## Bos taurus TLN1 (Talin 1)

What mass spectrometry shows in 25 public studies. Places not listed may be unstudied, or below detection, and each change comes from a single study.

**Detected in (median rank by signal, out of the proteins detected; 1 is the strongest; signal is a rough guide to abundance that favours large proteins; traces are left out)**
- MDBK cells — #8 of 3100 (1 study)
- MDBK cells (Bos taurus with Caprine alphaherpesvirus 1) — #8 of 3100 (1 study)
- peripheral blood lymphocytes — #15 of 1900 (1 study)
- arcuate nucleus — #31 of 4300 (1 study)
- kidney — #36 of 5200 (1 study)
- rumen epithelium — #31 of 3000 (1 study)
- testis — #63 of 4400 (1 study)
- endometrial epithelial cells — #48 of 1700 (1 study)
- anterior pituitary — #73 of 3800 (1 study)
- corpus luteum — #87 of 1700 (1 study)
- granulosa cells — #180 of 4100 (1 study)
- foodcrust — #110 of 230 (1 study)
- myoblasts — #520 of 4800 (1 study)
- submandibular gland — #660 of 3100 (1 study)
- cerebral cortex — #440 of 1200 (1 study)
- cumulus cells — #940 of 2100 (1 study)
- skeletal muscle — #640 of 940 (1 study)
- blastocyst — #1200 of 2200 (2 studies)

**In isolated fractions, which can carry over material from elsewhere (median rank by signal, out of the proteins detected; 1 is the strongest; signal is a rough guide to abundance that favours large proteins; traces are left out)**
- BL20 cells, extracellular vesicles (Bos taurus with Theileria annulata) — #34 of 810 (1 study)
- oviduct, decellularized extracellular matrix — #160 of 2500 (1 study)
- ovarian medulla, decellularized extracellular matrix — #190 of 2200 (1 study)
- ovarian cortex, decellularized extracellular matrix — #180 of 1900 (1 study)
- blood serum, filter-retained particles — #140 of 1100 (1 study)
- lens cortex, insoluble fraction — #160 of 1200 (1 study)
- endometrium, decellularized extracellular matrix — #200 of 1900 (1 study)
- liver, membranes — #180 of 1000 (1 study)
- milk, extracellular vesicles — #130 of 490 (1 study)
- heart, mitochondria — #1000 of 3500 (1 study)

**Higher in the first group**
- primary bovine myoblast lines derived from skeletal muscle and expanded in culture; conventional differentiation medium vs undifferentiated myoblasts in myoblast medium: 1.4× (n=2)

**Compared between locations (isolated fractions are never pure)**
- insoluble fraction of lens cortex fiber cells from bovine lenses; outer cortex region 2 vs inner cortex: 1.7× higher (n=4)